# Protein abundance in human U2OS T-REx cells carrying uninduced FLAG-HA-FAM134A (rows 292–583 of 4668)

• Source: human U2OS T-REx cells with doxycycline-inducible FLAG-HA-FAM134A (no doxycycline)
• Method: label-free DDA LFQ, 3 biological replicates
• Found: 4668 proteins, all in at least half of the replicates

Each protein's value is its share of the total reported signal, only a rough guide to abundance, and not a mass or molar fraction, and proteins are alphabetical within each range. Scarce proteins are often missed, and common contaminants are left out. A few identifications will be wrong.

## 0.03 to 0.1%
gene name,protein name
ABCE1,ATP-binding cassette sub-family E member 1
ABHD14B,Putative protein-lysine deacylase ABHD14B
ACADVL,"Very long-chain specific acyl-CoA dehydrogenase, mitochondrial"
ACAT1,"Acetyl-CoA acetyltransferase, mitochondrial"
ACAT2,"Acetyl-CoA acetyltransferase, cytosolic"
ACO1,Cytoplasmic aconitate hydratase
ACO2,"Aconitate hydratase, mitochondrial"
ACOT2/ACOT1,"Acyl-coenzyme A thioesterase 2, mitochondrial"
ACTN4,Alpha-actinin-4
ACTR3,Actin-related protein 3
ADSL,Adenylosuccinate lyase
AIMP1,Aminoacyl tRNA synthase complex-interacting multifunctional protein 1
AIMP2,Aminoacyl tRNA synthase complex-interacting multifunctional protein 2
AK2,"Adenylate kinase 2, mitochondrial"
AKR1A1,Aldo-keto reductase family 1 member A1
AKR1B1,Aldo-keto reductase family 1 member B1
ALDH18A1,Delta-1-pyrroline-5-carboxylate synthase
ALDH1B1,"Aldehyde dehydrogenase X, mitochondrial"
ALDH7A1,Alpha-aminoadipic semialdehyde dehydrogenase
ANLN,Anillin
ANP32B,Acidic leucine-rich nuclear phosphoprotein 32 family member B
ANXA7,Annexin A7
AP2B1,AP-2 complex subunit beta
APEH,Acylamino-acid-releasing enzyme
APEX1,DNA repair nuclease/redox regulator APEX1
ARCN1,Coatomer subunit delta
ARF1,ADP-ribosylation factor 1
ASNS,Asparagine synthetase [glutamine-hydrolyzing]
ATP5F1C,"ATP synthase F(1) complex subunit gamma, mitochondrial"
ATP5PB,"ATP synthase peripheral stalk subunit b, mitochondrial"
ATP5PO,"ATP synthase peripheral stalk subunit OSCP, mitochondrial"
BCAP31,B-cell receptor-associated protein 31
BLMH,Bleomycin hydrolase
BLVRB,Flavin reductase (NADPH)
BTF3,Transcription factor BTF3
BUB3,Mitotic checkpoint protein BUB3
BZW1,eIF5-mimic protein 2
CALD1,Caldesmon
CAND1,Cullin-associated NEDD8-dissociated protein 1
CAPN1,Calpain-1 catalytic subunit
CAPN2,Calpain-2 catalytic subunit
CAPNS1,Calpain small subunit 1
CAPZA1,F-actin-capping protein subunit alpha-1
CAPZB,F-actin-capping protein subunit beta
CCAR2,Cell cycle and apoptosis regulator protein 2
CDC37,Hsp90 co-chaperone Cdc37
CDC42,Cell division control protein 42 homolog
CDK1,Cyclin-dependent kinase 1
CKAP4,Cytoskeleton-associated protein 4
CKAP5,Cytoskeleton-associated protein 5
CLUH,Clustered mitochondria protein homolog
CNN2,Calponin-2
COPB2,Coatomer subunit beta'
COPG1,Coatomer subunit gamma-1
COTL1,Coactosin-like protein
CPNE3,Copine-3
CSDE1,Cold shock domain-containing protein E1
CSNK2A1/CSNK2A3,Casein kinase II subunit alpha
CSRP1,Cysteine and glycine-rich protein 1
CTNNA1,Catenin alpha-1
CYB5R3,NADH-cytochrome b5 reductase 3
DBI,Acyl-CoA-binding protein
DCTN1,Dynactin subunit 1
DCTN2,Dynactin subunit 2
DDX1,ATP-dependent RNA helicase DDX1
DDX19A,ATP-dependent RNA helicase DDX19A
DDX5,Probable ATP-dependent RNA helicase DDX5
DDX6,Probable ATP-dependent RNA helicase DDX6
DHX15,ATP-dependent RNA helicase DHX15
DHX9,ATP-dependent RNA helicase A
DLD,"Dihydrolipoyl dehydrogenase, mitochondrial"
DNAJC7,DnaJ homolog subfamily C member 7
DPYSL3,Dihydropyrimidinase-related protein 3
DUT,"Deoxyuridine 5'-triphosphate nucleotidohydrolase, mitochondrial"
DYNLL1,"Dynein light chain 1, cytoplasmic"
ECHS1,"Enoyl-CoA hydratase, mitochondrial"
EHD1,EH domain-containing protein 1
EIF1,Eukaryotic translation initiation factor 1
EIF2S3/EIF2S3B,Eukaryotic translation initiation factor 2 subunit 3
EIF3C/EIF3CL,Eukaryotic translation initiation factor 3 subunit C
EIF3D,Eukaryotic translation initiation factor 3 subunit D
EIF3E,Eukaryotic translation initiation factor 3 subunit E
EIF3F,Eukaryotic translation initiation factor 3 subunit F
EIF3I,Eukaryotic translation initiation factor 3 subunit I
EIF3L,Eukaryotic translation initiation factor 3 subunit L
EIF3M,Eukaryotic translation initiation factor 3 subunit M
EIF4A3,Eukaryotic initiation factor 4A-III
EIF4B,Eukaryotic translation initiation factor 4B
EIF4G2,Eukaryotic translation initiation factor 4 gamma 2
EIF4H,Eukaryotic translation initiation factor 4H
EIF5B,Eukaryotic translation initiation factor 5B
ELOC,Elongin-C
EPB41L2,Band 4.1-like protein 2
EPB41L3,Band 4.1-like protein 3
ERP29,Endoplasmic reticulum resident protein 29
ESD,S-formylglutathione hydrolase
ESYT1,Extended synaptotagmin-1
FDXR,"NADPH:adrenodoxin oxidoreductase, mitochondrial"
FEN1,Flap endonuclease 1
FERMT2,Fermitin family homolog 2
GEMIN5,Gem-associated protein 5
GFPT1,Glutamine--fructose-6-phosphate aminotransferase [isomerizing] 1
GFUS,GDP-L-fucose synthase
GLO1,Lactoylglutathione lyase
GLRX3,Glutaredoxin-3
GLUD1/GLUD2,"Glutamate dehydrogenase 1, mitochondrial"
GSPT1,Eukaryotic peptide chain release factor GTP-binding subunit ERF3A
H1-4/H1-3,Histone H1.4
HAT1,Histone acetyltransferase type B catalytic subunit
HDAC2,Histone deacetylase 2
HDGF,Hepatoma-derived growth factor
HINT1,Adenosine 5'-monophosphoramidase HINT1
HMGB2,High mobility group protein B2
HNRNPA1/HNRNPA1L2,Heterogeneous nuclear ribonucleoprotein A1
HNRNPF,Heterogeneous nuclear ribonucleoprotein F
HSD17B10,3-hydroxyacyl-CoA dehydrogenase type-2
HSD17B4,Peroxisomal multifunctional enzyme type 2
HSP90AB2P,Putative heat shock protein HSP 90-beta 2
HSPA6,Heat shock 70 kDa protein 6
HUWE1,E3 ubiquitin-protein ligase HUWE1
HYOU1,Hypoxia up-regulated protein 1
IDH1,Isocitrate dehydrogenase [NADP] cytoplasmic
IPO4,Importin-4
JPT1,Jupiter microtubule associated homolog 1
KHSRP,Far upstream element-binding protein 2
KIF11,Kinesin-like protein KIF11
KIF5B,Kinesin-1 heavy chain
KTN1,Kinectin
LAP3,Cytosol aminopeptidase
LRRC59,Leucine-rich repeat-containing protein 59
LTA4H,Leukotriene A-4 hydrolase
MAGED2,Melanoma-associated antigen D2
MAGOHB,Protein mago nashi homolog 2
MAPK1,Mitogen-activated protein kinase 1
MAPRE1,Microtubule-associated protein RP/EB family member 1
MARS1,"Methionine--tRNA ligase, cytoplasmic"
MAT2A,S-adenosylmethionine synthase isoform type-2
MCM2,DNA replication licensing factor MCM2
MCM3,DNA replication licensing factor MCM3
MCM5,DNA replication licensing factor MCM5
MCM6,DNA replication licensing factor MCM6
MCM7,DNA replication licensing factor MCM7
MSH6,DNA mismatch repair protein Msh6
MTHFD1L,"Monofunctional C1-tetrahydrofolate synthase, mitochondrial"
MVP,Major vault protein
MYH10,Myosin-10
MYL12B,Myosin regulatory light chain 12B
NAA15,"N-alpha-acetyltransferase 15, NatA auxiliary subunit"
NACA,"Nascent polypeptide-associated complex subunit alpha, muscle-specific form"
NAMPT,Nicotinamide phosphoribosyltransferase
NARS1,"Asparagine--tRNA ligase, cytoplasmic"
NCAPD2,Condensin complex subunit 1
NME1,Nucleoside diphosphate kinase A
NNMT,Nicotinamide N-methyltransferase
NSF,Vesicle-fusing ATPase
NSFL1C,NSFL1 cofactor p47
NUDT21,Cleavage and polyadenylation specificity factor subunit 5
NUTF2,Nuclear transport factor 2
OAT,"Ornithine aminotransferase, mitochondrial"
OLA1,Obg-like ATPase 1
OTUB1,Ubiquitin thioesterase OTUB1
PALLD,Palladin
PARP1,Poly [ADP-ribose] polymerase 1
PBK,Lymphokine-activated killer T-cell-originated protein kinase
PCBP2,Poly(rC)-binding protein 2
PCMT1,Protein-L-isoaspartate(D-aspartate) O-methyltransferase
PDIA4,Protein disulfide-isomerase A4
PDXK,Pyridoxal kinase
PFDN2,Prefoldin subunit 2
PFKM,"ATP-dependent 6-phosphofructokinase, muscle type"
PFKP,"ATP-dependent 6-phosphofructokinase, platelet type"
PGRMC1,Membrane-associated progesterone receptor component 1
PITPNB,Phosphatidylinositol transfer protein beta isoform
PLS3,Plastin-3
PNP,Purine nucleoside phosphorylase
PPM1G,Protein phosphatase 1G
PPP1CA,Serine/threonine-protein phosphatase PP1-alpha catalytic subunit
PPP2CA,Serine/threonine-protein phosphatase 2A catalytic subunit alpha isoform
PRDX3,"Thioredoxin-dependent peroxide reductase, mitochondrial"
PRMT1,Protein arginine N-methyltransferase 1
PRMT5,Protein arginine N-methyltransferase 5
PSMA2,Proteasome subunit alpha type-2
PSMA3,Proteasome subunit alpha type-3
PSMA4,Proteasome subunit alpha type-4
PSMB1,Proteasome subunit beta type-1
PSMB2,Proteasome subunit beta type-2
PSMB3,Proteasome subunit beta type-3
PSMB4,Proteasome subunit beta type-4
PSMB5,Proteasome subunit beta type-5
PSMB6,Proteasome subunit beta type-6
PSMC1,26S proteasome regulatory subunit 4
PSMC5,26S proteasome regulatory subunit 8
PSMD12,26S proteasome non-ATPase regulatory subunit 12
PSMD13,26S proteasome non-ATPase regulatory subunit 13
PSMD14,26S proteasome non-ATPase regulatory subunit 14
PSMD3,26S proteasome non-ATPase regulatory subunit 3
PSMD7,26S proteasome non-ATPase regulatory subunit 7
PTMA,Prothymosin alpha
PUF60,Poly(U)-binding-splicing factor PUF60
PYCR1,"Pyrroline-5-carboxylate reductase 1, mitochondrial"
RAB11B,Ras-related protein Rab-11B
RAC1/RAC3,Ras-related C3 botulinum toxin substrate 1
RCC2,Protein RCC2
RCN1,Reticulocalbin-1
RNH1,Ribonuclease inhibitor
RPL12,Large ribosomal subunit protein uL11
RPL13,Large ribosomal subunit protein eL13
RPL13A,Large ribosomal subunit protein uL13
RPL14,Large ribosomal subunit protein eL14
RPL15,Large ribosomal subunit protein eL15
RPL18A,Large ribosomal subunit protein eL20
RPL19,Large ribosomal subunit protein eL19
RPL21,Large ribosomal subunit protein eL21
RPL22,Large ribosomal subunit protein eL22
RPL23,Large ribosomal subunit protein uL14
RPL23A,Large ribosomal subunit protein uL23
RPL24,Large ribosomal subunit protein eL24
RPL26,Large ribosomal subunit protein uL24
RPL27,Large ribosomal subunit protein eL27
RPL27A,Large ribosomal subunit protein uL15
RPL28,Large ribosomal subunit protein eL28
RPL30,Large ribosomal subunit protein eL30
RPL31,Large ribosomal subunit protein eL31
RPL32,Large ribosomal subunit protein eL32
RPL35A,Large ribosomal subunit protein eL33
RPL9,Large ribosomal subunit protein uL6
RPLP1,Large ribosomal subunit protein P1
RPLP2,Large ribosomal subunit protein P2
RPN2,Dolichyl-diphosphooligosaccharide--protein glycosyltransferase subunit 2
RPS10,Small ribosomal subunit protein eS10
RPS13,Small ribosomal subunit protein uS15
RPS14,Small ribosomal subunit protein uS11
RPS15A,Small ribosomal subunit protein uS8
RPS17,Small ribosomal subunit protein eS17
RPS19,Small ribosomal subunit protein eS19
RPS20,Small ribosomal subunit protein uS10
RPS25,Small ribosomal subunit protein eS25
RRM1,Ribonucleoside-diphosphate reductase large subunit
RRM2,Ribonucleoside-diphosphate reductase subunit M2
RTCB,RNA-splicing ligase RtcB homolog
RUVBL1,RuvB-like 1
RUVBL2,RuvB-like 2
SAR1A,Small COPII coat GTPase SAR1A
SARS1,"Serine--tRNA ligase, cytoplasmic"
SDHA,"Succinate dehydrogenase [ubiquinone] flavoprotein subunit, mitochondrial"
SEC24C,Protein transport protein Sec24C
SEC31A,Protein transport protein Sec31A
SEPTIN11,Septin-11
SEPTIN2,Septin-2
SEPTIN7,Septin-7
SF1,Splicing factor 1
SF3A1,Splicing factor 3A subunit 1
SF3B1,Splicing factor 3B subunit 1
SF3B2,Splicing factor 3B subunit 2
SF3B3,Splicing factor 3B subunit 3
SFPQ,"Splicing factor, proline- and glutamine-rich"
SKP1,S-phase kinase-associated protein 1
SMC2,Structural maintenance of chromosomes protein 2
SMC4,Structural maintenance of chromosomes protein 4
SND1,Staphylococcal nuclease domain-containing protein 1
SNRNP200,U5 small nuclear ribonucleoprotein 200 kDa helicase
SNRPD2,Small nuclear ribonucleoprotein Sm D2
SPTAN1,"Spectrin alpha chain, non-erythrocytic 1"
SRP68,Signal recognition particle subunit SRP68
SRP72,Signal recognition particle subunit SRP72
STAT1,Signal transducer and activator of transcription 1-alpha/beta
SUMO2,Small ubiquitin-related modifier 2
SYNCRIP,Heterogeneous nuclear ribonucleoprotein Q
TAGLN,Transgelin
TALDO1,Transaldolase
TBCA,Tubulin-specific chaperone A
TK1,"Thymidine kinase, cytosolic"
TNPO1,Transportin-1
TOMM70,Mitochondrial import receptor subunit TOM70
TPM2,Tropomyosin beta chain
TPR,Nucleoprotein TPR
TRAP1,"Heat shock protein 75 kDa, mitochondrial"
TUBA3E,Tubulin alpha-3E chain
TUBB3,Tubulin beta-3 chain
TWF1,Twinfilin-1
TXN,Thioredoxin
TXNDC5,Thioredoxin domain-containing protein 5
UAP1,UDP-N-acetylhexosamine pyrophosphorylase
UBA6,Ubiquitin-like modifier-activating enzyme 6
UBE2N,Ubiquitin-conjugating enzyme E2 N
UBE2V1,Ubiquitin-conjugating enzyme E2 variant 1
UGP2,UTP--glucose-1-phosphate uridylyltransferase
USP14,Ubiquitin carboxyl-terminal hydrolase 14
VPS35,Vacuolar protein sorting-associated protein 35
YBX1,Y-box-binding protein 1
YWHAH,14-3-3 protein eta
ZYX,Zyxin